DG 12:0_14:0

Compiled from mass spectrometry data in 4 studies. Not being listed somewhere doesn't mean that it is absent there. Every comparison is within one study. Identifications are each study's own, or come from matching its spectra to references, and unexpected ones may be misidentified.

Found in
• head (Drosophila melanogaster) [1 study]
• subcutaneous adipose tissue (Homo sapiens) [1 study]
• visceral adipose tissue (Homo sapiens) [1 study]
• stool (Homo sapiens) [1 study]
• ear skin (Mus musculus) [1 study]